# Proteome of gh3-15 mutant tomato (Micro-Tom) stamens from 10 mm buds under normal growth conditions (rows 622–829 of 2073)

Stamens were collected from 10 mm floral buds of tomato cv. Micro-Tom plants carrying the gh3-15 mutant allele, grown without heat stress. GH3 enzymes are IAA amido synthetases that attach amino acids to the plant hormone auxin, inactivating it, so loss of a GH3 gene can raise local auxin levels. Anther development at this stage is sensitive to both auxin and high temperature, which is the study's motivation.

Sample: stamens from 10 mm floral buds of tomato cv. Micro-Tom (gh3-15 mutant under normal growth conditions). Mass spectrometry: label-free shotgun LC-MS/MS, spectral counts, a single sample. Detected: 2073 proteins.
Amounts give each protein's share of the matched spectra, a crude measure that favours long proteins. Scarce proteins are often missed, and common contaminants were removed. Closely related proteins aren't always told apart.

622. A0A3Q7FCM8 (Dentin sialophosphoprotein-like)	0.049%
623. A0A3Q7FNP5 (Aspartyl aminopeptidase)	0.049%
624. A0A3Q7FUV3 (Serine-threonine kinase receptor-associated protein)	0.049%
625. LOC101260931 (Uncharacterized protein)	0.049%
626. A0A3Q7G5J5 (UTP-monosaccharide-1-phosphate uridylyltransferase)	0.049%
627. LOC543548 (shikimate dehydrogenase (NADP(+)))	0.049%
628. LOC101263678 (Plastid lipid-associated protein/fibrillin conserved domain-containing protein)	0.049%
629. LOC101246035 (alanine transaminase)	0.049%
630. Q9AXQ4 (Eukaryotic translation initiation factor 5A-3)	0.049%
631. LOC101264169 (inorganic diphosphatase)	0.049%
632. GABA-TP1 (Gamma aminobutyrate transaminase 1, mitochondrial)	0.049%
633. A0A3Q7EQQ1 (Aspartic proteinase)	0.049%
634. LOC101250327 (Voltage-dependent anion-selective channel protein)	0.049%
635. A0A3Q7JAT5 (UDP-glucose 4-epimerase)	0.045%
636. LOC101265484 (FAS1 domain-containing protein)	0.045%
637. ABCF6 (ABC transporter domain-containing protein)	0.045%
638. A0A3Q7HVH2 (Uncharacterized protein)	0.045%
639. A0A3Q7HV25 (trehalose-phosphatase)	0.045%
640. LOC101268205 (pyruvate dehydrogenase (acetyl-transferring))	0.045%
641. POR2 (NADPH-protochlorophyllide oxidoreductase)	0.045%
642. LOC101243897 (Chitin-binding type-1 domain-containing protein)	0.045%
643. LOC101264827 (Small ribosomal subunit protein uS15 N-terminal domain-containing protein)	0.045%
644. LOC101248052 (glutathione transferase)	0.045%
645. C14 (Actinidain)	0.045%
646. LOC101247470 (tyrosine--tRNA ligase)	0.045%
647. LOC101265789 (Uncharacterized protein)	0.045%
648. LOC101258686 (aspartate-semialdehyde dehydrogenase)	0.045%
649. A0A3Q7IQ51 (Carboxypeptidase)	0.045%
650. A0A3Q7IW55 (GED domain-containing protein)	0.045%
651. LOC101244743 (EF-hand domain-containing protein)	0.045%
652. LOC101267219 (Uncharacterized protein)	0.045%
653. RAN1 (GTP-binding nuclear protein Ran1)	0.045%
654. UCP (Putative uncoupling protein)	0.045%
655. ca3 (Carbonic anhydrase)	0.045%
656. GPXle-1 (Probable phospholipid hydroperoxide glutathione peroxidase)	0.045%
657. LOC101267698 (60S ribosomal protein L35)	0.045%
658. LOC101245023 (Protein RETICULATA-RELATED 4, chloroplastic)	0.045%
659. LOC101248141 (malate dehydrogenase)	0.045%
660. A0A3Q7F740 (non-specific serine/threonine protein kinase)	0.045%
661. A0A3Q7F6H5 (Uncharacterized protein)	0.045%
662. LOC101252350 (Eukaryotic translation initiation factor 3 subunit D)	0.045%
663. A0A3Q7EXW0 (RRM domain-containing protein)	0.045%
664. A0A3Q7EM11 (Peptidase A1 domain-containing protein)	0.045%
665. A0A3Q7JGW9 (Polyadenylate-binding protein)	0.045%
666. A0A3Q7HKI8 (Hyaluronan/mRNA-binding protein domain-containing protein)	0.045%
667. LOC101254848 (D-3-phosphoglycerate dehydrogenase)	0.045%
668. A0A3Q7E9H1 (5-methyltetrahydropteroyltriglutamate--homocysteine S-methyltransferase)	0.045%
669. FKBP15-2 (peptidylprolyl isomerase)	0.045%
670. A0A3Q7GNU6 (UDP-glucuronate decarboxylase)	0.045%
671. LOC101257242 (Ketol-acid reductoisomerase, chloroplastic)	0.045%
672. LOC101258269 (60S acidic ribosomal protein P0)	0.045%
673. Fni3 (E2 ubiquitin-conjugating enzyme)	0.045%
674. GRP1 (Glycine rich RNA binding protein 1a)	0.045%
675. LOC101253316 (40S ribosomal protein S16)	0.045%
676. A0A3Q7FP29 (Uncharacterized protein)	0.045%
677. A0A3Q7FU99 (glycine--tRNA ligase)	0.045%
678. LOC101268775 (60S ribosomal protein L11)	0.045%
679. LOC101254439 (Serine hydroxymethyltransferase)	0.045%
680. LOC101268820 (phenylalanine--tRNA ligase)	0.045%
681. LOC101255322 (Phosphoribulokinase)	0.045%
682. PIP1-3 (Plasmamembrane intrinsic protein 13)	0.045%
683. LOC101264004 (Glyceraldehyde-3-phosphate dehydrogenase)	0.045%
684. LOC101263024 (Lipoxygenase)	0.045%
685. LOC101267991 (Transmembrane protein 214-A)	0.045%
686. LOC101252882 (Uncharacterized protein)	0.045%
687. LOC101262834 (glycerophosphodiester phosphodiesterase)	0.045%
688. LOC101254617 (Cysteine synthase)	0.045%
689. MDHAR (monodehydroascorbate reductase (NADH))	0.045%
690. LOC101264587 (ACT domain-containing protein)	0.045%
691. LOC101265829 (Tubulin beta chain)	0.045%
692. LOC101268693 (40S ribosomal protein S7)	0.045%
693. LOC101267931 (Histone H2A)	0.045%
694. RPL8 (Large ribosomal subunit protein uL2)	0.045%
695. LOC101247557 (Wound-induced proteinase inhibitor 1)	0.045%
696. LOC101261236 (Ribosomal protein L19)	0.045%
697. FBA2 (Fructose-bisphosphate aldolase)	0.045%
698. CS1 (Chorismate synthase 1, chloroplastic)	0.045%
699. A0A3Q7GAZ9 (Uncharacterized protein)	0.045%
700. A0A3Q7IQD1 (Golgin candidate 6)	0.045%
701. LOC101267106 (Uncharacterized protein)	0.045%
702. LEXYL1 (LEXYL1 protein)	0.045%
703. GH3-17 (Indole-3-acetic acid-amido synthetase GH3.6)	0.045%
704. LOC101251565 (SAC domain-containing protein)	0.045%
705. LOC101268498 (phenylalanine--tRNA ligase)	0.045%
706. A0A3Q7IPZ1 (UDP-glucose 4-epimerase)	0.045%
707. A0A3Q7EPA9 (serine--tRNA ligase)	0.045%
708. LOC101247861 (ACB domain-containing protein)	0.045%
709. LOC101264862 (Annexin D4-like)	0.045%
710. LOC101255347 (Uncharacterized protein)	0.045%
711. A0A3Q7I8A0 (Glutathione reductase)	0.045%
712. LOC101259244 (Bet v I/Major latex protein domain-containing protein)	0.045%
713. A0A3Q7IC96 (alpha,alpha-trehalose-phosphate synthase (UDP-forming))	0.045%
714. LOC101261176 (EGF-like calcium-binding domain-containing protein)	0.045%
715. LOC101263343 (Eukaryotic translation initiation factor 3 subunit G)	0.045%
716. LOC101257168 (threonine--tRNA ligase)	0.045%
717. LOC101261717 (protein disulfide-isomerase)	0.045%
718. LOC101264478 (Uncharacterized protein)	0.045%
719. LOC101260112 (UDP-arabinopyranose mutase)	0.04%
720. LOC543602 (Enoyl reductase (ER) domain-containing protein)	0.04%
721. LOC101244365 (Uncharacterized protein)	0.04%
722. LOC101249001 (MD-2-related lipid-recognition domain-containing protein)	0.04%
723. LOC101251323 (Glutaredoxin-dependent peroxiredoxin)	0.04%
724. LOC101258008 (Large ribosomal subunit protein eL22)	0.04%
725. LOC101245904 (Thioredoxin)	0.04%
726. LOC101251893 (60S ribosomal protein L27)	0.04%
727. hxk1 (Phosphotransferase)	0.04%
728. A0A3Q7HGQ5 (glutathione transferase)	0.04%
729. LOC101252141 (UDP-arabinopyranose mutase)	0.04%
730. CAP10A (Chlorophyll a-b binding protein CP24 10A, chloroplastic)	0.04%
731. LOC101264060 (Uncharacterized protein)	0.04%
732. LOC101265784 (Ferredoxin)	0.04%
733. LOC101258944 (V-type proton ATPase subunit G)	0.04%
734. LOC101266461 (3-hydroxyacyl-[acyl-carrier-protein] dehydratase)	0.04%
735. LOC101261951 (UspA domain-containing protein)	0.04%
736. A0A3Q7GMM2 (Large ribosomal subunit protein uL18 C-terminal eukaryotes domain-containing protein)	0.04%
737. LOC101263000 (Cytochrome c domain-containing protein)	0.04%
738. LOC101244117 (NADH dehydrogenase [ubiquinone] flavoprotein 2, mitochondrial)	0.04%
739. A0A3Q7HX49 (Methionine gamma-lyase)	0.04%
740. LOC101267245 (Uncharacterized protein)	0.04%
741. LOC543989 (Prosystemin)	0.04%
742. LOC101253766 (Aldose 1-epimerase)	0.04%
743. A0A3Q7FMF3 (NAC-A/B domain-containing protein)	0.04%
744. LOC101254456 (SLH domain-containing protein)	0.04%
745. LOC101247070 (40S ribosomal protein S12)	0.04%
746. LOC101263563 (glucose-6-phosphate 1-epimerase)	0.04%
747. LOC101251020 (NADH dehydrogenase [ubiquinone] 1 alpha subcomplex subunit 6)	0.04%
748. LOC101246135 (ATP citrate synthase)	0.04%
749. A0A3Q7H1T0 (Peptidyl-prolyl cis-trans isomerase)	0.04%
750. psaB (Photosystem I P700 chlorophyll a apoprotein A2)	0.04%
751. LOC101267290 (KOW domain-containing protein)	0.04%
752. LOC101265999 (ACT domain-containing protein)	0.04%
753. IMP3 (Inositol monophosphatase 3)	0.04%
754. GLX1 (Lactoylglutathione lyase)	0.04%
755. ptpkis1 (Dual specificity protein phosphatase 4)	0.04%
756. A0A3Q7GLC6 (Methylenetetrahydrofolate reductase)	0.04%
757. LOC101259922 (Clathrin heavy chain)	0.04%
758. LOC101248036 (Pyruvate kinase)	0.04%
759. LOC101267490 (Cupin type-1 domain-containing protein)	0.04%
760. LOC101261982 (Prohibitin)	0.04%
761. LOC101249428 (Malate dehydrogenase)	0.04%
762. LOC101256152 (RNA helicase)	0.04%
763. 2-CP2 (thioredoxin-dependent peroxiredoxin)	0.04%
764. A0A3Q7EN83 (Long-chain-fatty-acid--CoA ligase)	0.04%
765. A0A3Q7ERM4 (Malonyl-CoA:ACP transacylase (MAT) domain-containing protein)	0.04%
766. LOC101247093 (Proteasome subunit alpha type)	0.04%
767. LOC101265203 (UspA domain-containing protein)	0.04%
768. LOC101251825 (Pentacotripeptide-repeat region of PRORP domain-containing protein)	0.04%
769. LOC101265008 (Uncharacterized protein)	0.04%
770. LOC101250118 (Proteasome subunit beta)	0.04%
771. LOC101267611 (CP12 domain-containing protein)	0.04%
772. Xpo1 (Exportin-1)	0.04%
773. LOC101253853 (Beta-hexosaminidase)	0.04%
774. LOC101250983 (4-alpha-glucanotransferase)	0.04%
775. A0A3Q7IF77 (Long-chain-fatty-acid--CoA ligase)	0.04%
776. A0A3Q7EJ96 (Dynamin-related protein 1E)	0.04%
777. GAME6 (GLYCOALKALOID METABOLISM 6)	0.04%
778. TFT1 (14-3-3 protein 1)	0.04%
779. A0A3Q7ELA6 (FAS1 domain-containing protein)	0.04%
780. LOC101263852 (Ras-related protein RABA2a)	0.04%
781. LOC101265794 (Rhamnogalacturonase A/B/Epimerase-like pectate lyase domain-containing protein)	0.04%
782. LOC101246589 (Thioredoxin domain-containing protein)	0.04%
783. A0A3Q7F9D4 (Titin-like)	0.04%
784. LOC101245812 (Branched-chain-amino-acid aminotransferase)	0.04%
785. A0A3Q7G962 (HECT-type E3 ubiquitin transferase)	0.04%
786. LOC101255504 (RNA helicase)	0.04%
787. LOC101247839 (Proteasome subunit alpha type)	0.04%
788. A0A3Q7HLF8 (Methyltransferase)	0.04%
789. LOC101266422 (Uncharacterized protein)	0.04%
790. A0A3Q7HQL1 (Nudix hydrolase domain-containing protein)	0.04%
791. A0A3Q7I011 (WRKY domain-containing protein)	0.04%
792. GPAT6 (Glycerol-3-phosphate 2-O-acyltransferase 6)	0.04%
793. LOC101267619 (26S proteasome regulatory subunit RPN7)	0.04%
794. LOC101249580 (Proteasome subunit beta)	0.04%
795. A0A3Q7GQY3 (Glyoxalase At5g48480-like N-terminal domain-containing protein)	0.04%
796. NAOAT (acetylornithine transaminase)	0.04%
797. LOC101250813 (3-isopropylmalate dehydratase)	0.04%
798. LOC101252646 (Mitochondrial proton/calcium exchanger protein)	0.04%
799. A0A3Q7GXR4 (isopentenyl-diphosphate Delta-isomerase)	0.04%
800. GLB1 (PII-like protein)	0.04%
801. GS2 (Glutamine synthetase)	0.04%
802. NAGK (acetylglutamate kinase)	0.04%
803. FtsZ1 (Plastid-dividing ring protein)	0.04%
804. LOC101265522 (Probable voltage-gated potassium channel subunit beta)	0.04%
805. LOC101264707 (dihydroxy-acid dehydratase)	0.04%
806. LOC101251066 (eRF1/Pelota-like N-terminal domain-containing protein)	0.04%
807. A0A3Q7J3Q6 (Proteasome subunit alpha type)	0.04%
808. A0A3Q7J1A7 (E2 ubiquitin-conjugating enzyme)	0.04%
809. A0A3Q7IZR8 (Glycosyltransferase N-terminal domain-containing protein)	0.04%
810. LOC101257830 (Protein disulfide-isomerase)	0.04%
811. kdsA (3-deoxy-8-phosphooctulonate synthase)	0.04%
812. LOC101264241 (60S ribosomal protein L13)	0.04%
813. LOC101245295 (Uncharacterized protein)	0.04%
814. LOC101244415 (Cysteine synthase)	0.04%
815. LOC101244316 (Glycosyltransferase)	0.04%
816. A0A3Q7HYW7 (C2H2-type domain-containing protein)	0.04%
817. LOC101260462 (NAD(P)-binding domain-containing protein)	0.04%
818. LOC101252123 (ribose-phosphate diphosphokinase)	0.04%
819. LOC101266349 (protein disulfide-isomerase)	0.04%
820. LOC101261271 (Cytochrome c domain-containing protein)	0.036%
821. LOC101254065 (Voltage-dependent anion-selective channel protein)	0.036%
822. LOC101268656 (40S ribosomal protein S19)	0.036%
823. LOC101246662 (UDP-glucuronate decarboxylase)	0.036%
824. Uev1C (Ubiquitin-conjugating enzyme E2 variant 1C)	0.036%
825. LOC101267337 (MPN domain-containing protein)	0.036%
826. A0A3Q7EYX0 (Ubiquitin receptor RAD23)	0.036%
827. SODCC.1 (Superoxide dismutase [Cu-Zn] 1)	0.036%
828. LOC543938 (UDP-arabinopyranose mutase)	0.036%
829. LOC101243954 (SKP1-like protein)	0.036%